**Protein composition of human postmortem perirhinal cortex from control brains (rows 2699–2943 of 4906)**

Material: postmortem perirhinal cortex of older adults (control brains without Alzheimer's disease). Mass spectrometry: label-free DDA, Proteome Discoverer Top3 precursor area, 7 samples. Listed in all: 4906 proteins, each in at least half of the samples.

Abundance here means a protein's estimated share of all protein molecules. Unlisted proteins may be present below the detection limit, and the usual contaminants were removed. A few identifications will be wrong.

2699. Endoplasmic reticulum lectin 1 (ERLEC1) — 27 ppm
2700. Apolipoprotein D (APOD) — 27 ppm
2701. Serrate RNA effector molecule homolog (SRRT) — 27 ppm
2702. Ras-related GTP-binding protein D (RRAGD) — 27 ppm
2703. Ferredoxin-2, mitochondrial (FDX2) — 27 ppm
2704. Golgi SNAP receptor complex member 2 (GOSR2) — 27 ppm
2705. Haloacid dehalogenase-like hydrolase domain-containing 5 (HDHD5) — 26 ppm
2706. Motile sperm domain-containing protein 2 (MOSPD2) — 26 ppm
2707. Lysophosphatidic acid receptor 1 (LPAR1) — 26 ppm
2708. NT-3 growth factor receptor (NTRK3) — 26 ppm
2709. Tensin-1 (TNS1) — 26 ppm
2710. Transmembrane protein 94 (TMEM94) — 26 ppm
2711. D-2-hydroxyglutarate dehydrogenase, mitochondrial (D2HGDH) — 26 ppm
2712. F-box/LRR-repeat protein 8 (FBXL8) — 26 ppm
2713. Inositol polyphosphate 5-phosphatase K (INPP5K) — 26 ppm
2714. RNA-binding protein Nova-2 (NOVA2) — 26 ppm
2715. Nucleophosmin (NPM1) — 26 ppm
2716. Pre-rRNA-processing protein TSR2 homolog (TSR2) — 26 ppm
2717. Probable ATP-dependent RNA helicase DDX23 (DDX23) — 26 ppm
2718. Pigment epithelium-derived factor (SERPINF1) — 26 ppm
2719. PH and SEC7 domain-containing protein 2 (PSD2) — 26 ppm
2720. Alpha-tubulin N-acetyltransferase 1 (ATAT1) — 26 ppm
2721. U6 snRNA-associated Sm-like protein LSm7 (LSM7) — 26 ppm
2722. Formin-binding protein 1-like (FNBP1L) — 26 ppm
2723. Serine protease HTRA1 (HTRA1) — 26 ppm
2724. ADP-ribosylation factor 3 (ARF3) — 26 ppm
2725. Inositol polyphosphate 1-phosphatase (INPP1) — 26 ppm
2726. Alanine--tRNA ligase, mitochondrial (AARS2) — 26 ppm
2727. Serine/threonine-protein kinase MRCK alpha (CDC42BPA) — 26 ppm
2728. Sorting nexin-15 (SNX15) — 26 ppm
2729. Leucine-rich repeat-containing protein 4B (LRRC4B) — 26 ppm
2730. GTPase IMAP family member 4 (GIMAP4) — 26 ppm
2731. Protein transport protein Sec24B (SEC24B) — 26 ppm
2732. Pleckstrin homology domain-containing family O member 2 (PLEKHO2) — 26 ppm
2733. Alpha-parvin (PARVA) — 26 ppm
2734. Thioredoxin-related transmembrane protein 2 (TMX2) — 26 ppm
2735. Lactotransferrin (LTF) — 26 ppm
2736. Translation initiation factor eIF2B subunit delta (EIF2B4) — 26 ppm
2737. Protein furry homolog (FRY) — 26 ppm
2738. Golgin subfamily A member 3 (GOLGA3) — 26 ppm
2739. Plastin-2 (LCP1) — 26 ppm
2740. TBC1 domain family member 15 (TBC1D15) — 26 ppm
2741. N-chimaerin (CHN1) — 26 ppm
2742. Progranulin (GRN) — 26 ppm
2743. Signal transducer and activator of transcription 3 (STAT3) — 26 ppm
2744. Ferry endosomal RAB5 effector complex subunit 3 (FERRY3) — 26 ppm
2745. N-acylglucosamine 2-epimerase (RENBP) — 26 ppm
2746. Amyloid-beta A4 precursor protein-binding family A member 2 (APBA2) — 26 ppm
2747. FAS-associated factor 1 (FAF1) — 26 ppm
2748. Hsp70-binding protein 1 (HSPBP1) — 26 ppm
2749. Centrin-2 (CETN2) — 26 ppm
2750. Gigaxonin (GAN) — 26 ppm
2751. Protein kinase C-binding protein NELL2 (NELL2) — 26 ppm
2752. Leucine-rich repeat-containing protein 59 (LRRC59) — 25 ppm
2753. Tropomyosin beta chain (TPM2) — 25 ppm
2754. Unconventional myosin-Ib (MYO1B) — 25 ppm
2755. Novel acetylcholine receptor chaperone (TMEM35A) — 25 ppm
2756. Regulator of G-protein signaling 12 (RGS12) — 25 ppm
2757. Iron-sulfur cluster transfer protein NUBPL (NUBPL) — 25 ppm
2758. Sorting nexin-9 (SNX9) — 25 ppm
2759. Inositol 1,4,5-trisphosphate-gated calcium channel ITPR2 (ITPR2) — 25 ppm
2760. Ras-related protein Rab-6D (RAB6D) — 25 ppm
2761. Long-chain-fatty-acid--CoA ligase ACSBG1 (ACSBG1) — 25 ppm
2762. Gamma-aminobutyric acid receptor subunit alpha-2 (GABRA2) — 25 ppm
2763. Intermembrane lipid transfer protein VPS13D (VPS13D) — 25 ppm
2764. Magnesium-dependent phosphatase 1 (MDP1) — 25 ppm
2765. Calcipressin-2 (RCAN2) — 25 ppm
2766. Adenosine receptor A1 (ADORA1) — 25 ppm
2767. Splicing factor 3A subunit 1 (SF3A1) — 25 ppm
2768. Dehydrogenase/reductase SDR family member 7 (DHRS7) — 25 ppm
2769. Diacylglycerol lipase-beta (DAGLB) — 25 ppm
2770. Thioredoxin-related transmembrane protein 4 (TMX4) — 25 ppm
2771. Vacuolar protein-sorting-associated protein 36 (VPS36) — 25 ppm
2772. Prothymosin alpha (PTMA) — 25 ppm
2773. C-terminal-binding protein 2 (CTBP2) — 25 ppm
2774. Sorting nexin-32 (SNX32) — 25 ppm
2775. Nischarin (NISCH) — 25 ppm
2776. 7-dehydrocholesterol reductase (DHCR7) — 25 ppm
2777. Aldehyde dehydrogenase X, mitochondrial (ALDH1B1) — 25 ppm
2778. Large ribosomal subunit protein mL64 (GADD45GIP1) — 25 ppm
2779. Golgi-specific brefeldin A-resistance guanine nucleotide exchange factor 1 (GBF1) — 25 ppm
2780. Beta-hexosaminidase subunit beta (HEXB) — 25 ppm
2781. Receptor-type tyrosine-protein phosphatase epsilon (PTPRE) — 25 ppm
2782. Holocytochrome c-type synthase (HCCS) — 25 ppm
2783. Actin-associated protein FAM107A (FAM107A) — 25 ppm
2784. T-cell activation Rho GTPase-activating protein (TAGAP) — 25 ppm
2785. Phosphorylase b kinase regulatory subunit beta (PHKB) — 25 ppm
2786. Ceramide synthase 1 (CERS1) — 25 ppm
2787. Pleckstrin homology domain-containing family A member 5 (PLEKHA5) — 25 ppm
2788. Glutamate carboxypeptidase 2 (FOLH1) — 25 ppm
2789. Inter-alpha-trypsin inhibitor heavy chain H2 (ITIH2) — 25 ppm
2790. Cytohesin-2 (CYTH2) — 25 ppm
2791. Glycogen phosphorylase, liver form (PYGL) — 25 ppm
2792. Testican-3 (SPOCK3) — 25 ppm
2793. Coiled-coil domain-containing protein 136 (CCDC136) — 24 ppm
2794. Somatostatin receptor type 2 (SSTR2) — 24 ppm
2795. Ral GTPase-activating protein subunit alpha-1 (RALGAPA1) — 24 ppm
2796. Probable ATP-dependent RNA helicase DDX46 (DDX46) — 24 ppm
2797. Protein kinase C and casein kinase substrate in neurons protein 3 (PACSIN3) — 24 ppm
2798. Seipin (BSCL2) — 24 ppm
2799. E3 ubiquitin-protein ligase HECTD1 (HECTD1) — 24 ppm
2800. Palmitoyl thioesterase CPT1C (CPT1C) — 24 ppm
2801. NADH dehydrogenase [ubiquinone] 1 alpha subcomplex assembly factor 4 (NDUFAF4) — 24 ppm
2802. Dual specificity tyrosine-phosphorylation-regulated kinase 1A (DYRK1A) — 24 ppm
2803. L-fucose kinase (FCSK) — 24 ppm
2804. TBC1 domain family member 4 (TBC1D4) — 24 ppm
2805. Centriole, cilia and spindle-associated protein (CCSAP) — 24 ppm
2806. Stromal cell-derived factor 2 (SDF2) — 24 ppm
2807. Protein SCO2 homolog, mitochondrial (SCO2) — 24 ppm
2808. Butyrophilin subfamily 2 member A1 (BTN2A1) — 24 ppm
2809. Synaptotagmin-17 (SYT17) — 24 ppm
2810. Immunoglobulin-like domain-containing receptor 2 (ILDR2) — 24 ppm
2811. DnaJ homolog subfamily C member 5 (DNAJC5) — 24 ppm
2812. Guanine nucleotide exchange factor MSS4 (RABIF) — 24 ppm
2813. Gasdermin-E (GSDME) — 24 ppm
2814. eIF5-mimic protein 1 (BZW2) — 24 ppm
2815. Adenylate cyclase type 9 (ADCY9) — 24 ppm
2816. Diacylglycerol lipase-alpha (DAGLA) — 24 ppm
2817. Calcium-dependent secretion activator 1 (CADPS) — 24 ppm
2818. Medium-chain acyl-CoA ligase ACSF2, mitochondrial (ACSF2) — 24 ppm
2819. F-box only protein 21 (FBXO21) — 24 ppm
2820. Small ribosomal subunit protein bS1m (MRPS28) — 24 ppm
2821. RNA-binding protein FXR2 (FXR2) — 24 ppm
2822. High mobility group protein HMG-I/HMG-Y (HMGA1) — 24 ppm
2823. Calcium uptake protein 3, mitochondrial (MICU3) — 24 ppm
2824. Vinexin (SORBS3) — 24 ppm
2825. NPC intracellular cholesterol transporter 1 (NPC1) — 24 ppm
2826. Arf-GAP with coiled-coil, ANK repeat and PH domain-containing protein 2 (ACAP2) — 24 ppm
2827. Protein DDI1 homolog 2 (DDI2) — 24 ppm
2828. Mitochondrial carnitine/acylcarnitine carrier protein (SLC25A20) — 24 ppm
2829. Myosin light chain 6B (MYL6B) — 24 ppm
2830. MOB-like protein phocein (MOB4) — 24 ppm
2831. Atlastin-3 (ATL3) — 24 ppm
2832. Short/branched chain specific acyl-CoA dehydrogenase, mitochondrial (ACADSB) — 23 ppm
2833. Serine/threonine-protein phosphatase 2A 55 kDa regulatory subunit B delta isoform (PPP2R2D) — 23 ppm
2834. BH3-interacting domain death agonist (BID) — 23 ppm
2835. S-methyl-5'-thioadenosine phosphorylase (MTAP) — 23 ppm
2836. Protein AMBP (AMBP) — 23 ppm
2837. Cholesterol 24-hydroxylase (CYP46A1) — 23 ppm
2838. Phosphoinositide 3-kinase regulatory subunit 4 (PIK3R4) — 23 ppm
2839. COMM domain-containing protein 2 (COMMD2) — 23 ppm
2840. Integrin-linked kinase-associated serine/threonine phosphatase 2C (ILKAP) — 23 ppm
2841. PDZ and LIM domain protein 5 (PDLIM5) — 23 ppm
2842. RNA-binding protein Musashi homolog 2 (MSI2) — 23 ppm
2843. N-acyl-phosphatidylethanolamine-hydrolyzing phospholipase D (NAPEPLD) — 23 ppm
2844. Translation initiation factor eIF2B subunit gamma (EIF2B3) — 23 ppm
2845. RuvB-like 1 (RUVBL1) — 23 ppm
2846. Protein O-linked-mannose beta-1,4-N-acetylglucosaminyltransferase 2 (POMGNT2) — 23 ppm
2847. Protein OSCP1 (OSCP1) — 23 ppm
2848. Kazrin (KAZN) — 23 ppm
2849. Nucleoporin SEH1 (SEH1L) — 23 ppm
2850. 1,4-alpha-glucan-branching enzyme (GBE1) — 23 ppm
2851. DCC-interacting protein 13-beta (APPL2) — 23 ppm
2852. Protein DEK (DEK) — 23 ppm
2853. Heterogeneous nuclear ribonucleoprotein D0 (HNRNPD) — 23 ppm
2854. Girdin (CCDC88A) — 23 ppm
2855. Hydroxymethylglutaryl-CoA lyase, mitochondrial (HMGCL) — 23 ppm
2856. Spermatogenesis-associated protein 2 (SPATA2) — 23 ppm
2857. Rab-like protein 3 (RABL3) — 23 ppm
2858. Aminoacyl tRNA synthase complex-interacting multifunctional protein 2 (AIMP2) — 23 ppm
2859. Growth hormone-inducible transmembrane protein (GHITM) — 23 ppm
2860. Secretory carrier-associated membrane protein 2 (SCAMP2) — 23 ppm
2861. Kinesin light chain 4 (KLC4) — 23 ppm
2862. NLR family member X1 (NLRX1) — 23 ppm
2863. Serine/threonine-protein kinase PAK 3 (PAK3) — 23 ppm
2864. Large ribosomal subunit protein uL2m (MRPL2) — 23 ppm
2865. Heat shock protein beta-6 (HSPB6) — 23 ppm
2866. Syntaxin-17 (STX17) — 23 ppm
2867. IgGFc-binding protein (FCGBP) — 23 ppm
2868. Histamine N-methyltransferase (HNMT) — 23 ppm
2869. Phagosome assembly factor 1 (PHAF1) — 23 ppm
2870. Plexin-D1 (PLXND1) — 23 ppm
2871. DnaJ homolog subfamily C member 8 (DNAJC8) — 23 ppm
2872. Cadherin-10 (CDH10) — 23 ppm
2873. NAD(P)H-hydrate epimerase (NAXE) — 22 ppm
2874. Synaptotagmin-11 (SYT11) — 22 ppm
2875. Syntaxin-18 (STX18) — 22 ppm
2876. Protein canopy homolog 3 (CNPY3) — 22 ppm
2877. Junctional cadherin 5-associated protein (JCAD) — 22 ppm
2878. Microtubule-associated protein 4 (MAP4) — 22 ppm
2879. Serine/arginine-rich splicing factor 4 (SRSF4) — 22 ppm
2880. Amidophosphoribosyltransferase (PPAT) — 22 ppm
2881. Tubulin-specific chaperone E (TBCE) — 22 ppm
2882. RNA-binding protein RO60 (RO60) — 22 ppm
2883. Phytanoyl-CoA dioxygenase domain-containing protein 1 (PHYHD1) — 22 ppm
2884. Retinol dehydrogenase 13 (RDH13) — 22 ppm
2885. Coatomer subunit gamma-2 (COPG2) — 22 ppm
2886. C-Jun-amino-terminal kinase-interacting protein 4 (SPAG9) — 22 ppm
2887. Sigma non-opioid intracellular receptor 1 (SIGMAR1) — 22 ppm
2888. Autophagy-related protein 9A (ATG9A) — 22 ppm
2889. Proteasome adapter and scaffold protein ECM29 (ECPAS) — 22 ppm
2890. Bcl-2-associated transcription factor 1 (BCLAF1) — 22 ppm
2891. tRNA N6-adenosine threonylcarbamoyltransferase (OSGEP) — 22 ppm
2892. Transport and Golgi organization protein 2 homolog (TANGO2) — 22 ppm
2893. Annexin A3 (ANXA3) — 22 ppm
2894. Soluble lamin-associated protein of 75 kDa (FAM169A) — 22 ppm
2895. FAD-linked sulfhydryl oxidase ALR (GFER) — 22 ppm
2896. Transcription elongation regulator 1 (TCERG1) — 22 ppm
2897. Inactive C-alpha-formylglycine-generating enzyme 2 (SUMF2) — 22 ppm
2898. ATP-binding cassette sub-family F member 3 (ABCF3) — 22 ppm
2899. WD repeat domain phosphoinositide-interacting protein 3 (WDR45B) — 22 ppm
2900. Roundabout homolog 2 (ROBO2) — 22 ppm
2901. Constitutive coactivator of PPAR-gamma-like protein 2 (FAM120C) — 22 ppm
2902. Nuclear receptor-binding protein (NRBP1) — 22 ppm
2903. HCLS1-associated protein X-1 (HAX1) — 22 ppm
2904. Nascent polypeptide-associated complex subunit alpha, muscle-specific form (NACA) — 22 ppm
2905. Ubiquitin carboxyl-terminal hydrolase 24 (USP24) — 22 ppm
2906. WD repeat-containing protein 17 (WDR17) — 22 ppm
2907. Apoptosis regulator BAX (BAX) — 22 ppm
2908. Cytohesin-1 (CYTH1) — 22 ppm
2909. Ubiquitin-conjugating enzyme E2 variant 2 (UBE2V2) — 22 ppm
2910. Protein SGT1 homolog (SUGT1) — 22 ppm
2911. Syntaxin-binding protein 6 (STXBP6) — 22 ppm
2912. SNARE-associated protein Snapin (SNAPIN) — 22 ppm
2913. Chondroitin sulfate proteoglycan 5 (CSPG5) — 22 ppm
2914. Arpin (ARPIN) — 22 ppm
2915. RNA-binding protein Nova-1 (NOVA1) — 22 ppm
2916. Biglycan (BGN) — 22 ppm
2917. Membrane-associated phosphatidylinositol transfer protein 2 (PITPNM2) — 22 ppm
2918. Ras-related protein Rap-2a (RAP2A) — 22 ppm
2919. Adenosine kinase (ADK) — 21 ppm
2920. Gamma-aminobutyric acid receptor subunit alpha-3 (GABRA3) — 21 ppm
2921. Delta-1-pyrroline-5-carboxylate synthase (ALDH18A1) — 21 ppm
2922. WD40 repeat-containing protein SMU1 (SMU1) — 21 ppm
2923. Prostaglandin reductase 1 (PTGR1) — 21 ppm
2924. Neural proliferation differentiation and control protein 1 (NPDC1) — 21 ppm
2925. Galactocerebrosidase (GALC) — 21 ppm
2926. Small nuclear ribonucleoprotein F (SNRPF) — 21 ppm
2927. Sodium-coupled neutral amino acid transporter 3 (SLC38A3) — 21 ppm
2928. Janus kinase and microtubule-interacting protein 1 (JAKMIP1) — 21 ppm
2929. FACT complex subunit SSRP1 (SSRP1) — 21 ppm
2930. Poly(U)-binding-splicing factor PUF60 (PUF60) — 21 ppm
2931. Inositol-trisphosphate 3-kinase B (ITPKB) — 21 ppm
2932. Sodium/hydrogen exchanger 6 (SLC9A6) — 21 ppm
2933. 55 kDa erythrocyte membrane protein (MPP1) — 21 ppm
2934. SH3 domain-containing kinase-binding protein 1 (SH3KBP1) — 21 ppm
2935. Solute carrier family 35 member F6 (SLC35F6) — 21 ppm
2936. Casein kinase I isoform epsilon (CSNK1E) — 21 ppm
2937. F-box only protein 3 (FBXO3) — 21 ppm
2938. Glutamate receptor-interacting protein 1 (GRIP1) — 21 ppm
2939. Large ribosomal subunit protein mL44 (MRPL44) — 21 ppm
2940. Coiled-coil domain-containing protein 25 (CCDC25) — 21 ppm
2941. Ubiquinone biosynthesis monooxygenase COQ6, mitochondrial (COQ6) — 21 ppm
2942. Torsin-1A (TOR1A) — 21 ppm
2943. E3 ubiquitin-protein ligase HECTD3 (HECTD3) — 21 ppm